## RSP8, Radial spike protein 8, Chlamydomonas reinhardtii [Q27YU6]

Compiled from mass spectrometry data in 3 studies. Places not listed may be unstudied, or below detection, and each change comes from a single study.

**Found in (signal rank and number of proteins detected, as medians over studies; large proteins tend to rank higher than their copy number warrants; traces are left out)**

  cultured cells	rank 4500 of 7100 (1 study)

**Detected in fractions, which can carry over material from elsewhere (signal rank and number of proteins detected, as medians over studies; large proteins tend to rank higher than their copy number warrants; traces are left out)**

  cultured cells, cilia	rank 180 of 820 (1 study)
  cilia	rank 220 of 940 (1 study)